# astD, N-succinylglutamate 5-semialdehyde dehydrogenase, Escherichia coli

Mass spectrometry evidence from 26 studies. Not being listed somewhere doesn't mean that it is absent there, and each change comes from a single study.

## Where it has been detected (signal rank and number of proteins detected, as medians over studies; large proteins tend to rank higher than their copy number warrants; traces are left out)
- biofilm — #460 of 2100 (2 studies, 350 to 560)
- cultured cells — #530 of 2000 (19 studies, middle half 460 to 1100)
- adhered cells — #390 of 1000 (1 study)
- cultured cells (Escherichia coli with Escherichia virus T7) — #1900 of 2700 (1 study)

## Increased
- Escherichia coli MG1655 cultures grown to mid-log phase; rpoB H526Y mutant vs wild type: 2.7-fold (n=3)
- Escherichia coli K-12 MG1655 cultures; 5x rnpA49 amplification vs rnpA49 parent, both at 30 C: 1.7-fold (n=2)
- Escherichia coli K-12 MG1655 cultures; 5x rnpA49 amplification vs rnpA49 parent, both at 40 C: 1.5-fold (n=2)
- Escherichia coli BW25113 cells grown in Mueller Hinton broth, stationary phase; tolC ybjP double deletion vs wild type, stationary phase: 2.8-fold (n=3)

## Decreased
- biofilms of Escherichia coli strain Ec223; TMN vs water control: 2-fold (n=4)
- Escherichia coli W3110 Δrha cells carrying a rhamnose-inducible expression vector, grown in LB; periplasmic hGH production (DsbA signal peptide) vs empty vector: 2.9-fold (n=3)
- Escherichia coli W3110 Δrha cells carrying a rhamnose-inducible expression vector, grown in LB; periplasmic hGH production (Hbp signal peptide) vs empty vector: 4.8-fold (n=3)
- Escherichia coli W3110 Δrha cells carrying a rhamnose-inducible expression vector, grown in LB; periplasmic hGH production (OmpA signal peptide) vs empty vector: 2.6-fold (n=3)
- uropathogenic Escherichia coli CFT073 cells grown in MOPS glucose minimal medium; aerobic vs anaerobic growth, wild type: quantified only in WT anaerobic (n=3)
- Escherichia coli K-12 MG1655 cells grown in MOPS glucose minimal medium; aerobic vs anaerobic growth, wild type: 5.1-fold (n=3)
- Escherichia coli K-12 cells growing in LB; 90 min outgrowth vs stationary phase (0 min): 2-fold (n=2)
- Escherichia coli K-12 MG1655 cells grown in Gutnick minimal medium and nitrogen-starved for 24 h; sdsR deletion vs wild type: 1.5-fold (n=3)
- Escherichia coli K-12 MG1655 cultures; lon E240K suppressor vs rnpA49 parent, both at 30 C: 2.1-fold (n=2)
- Escherichia coli K-12 MG1655 cultures; lon E240K suppressor vs rnpA49 parent, both at 40 C: 2.4-fold (n=2)
- Escherichia coli BLR(DE3) cells grown in Luria Bertani broth; stationary phase (22 h) vs exponential phase (3 h): 6.1-fold (n=5)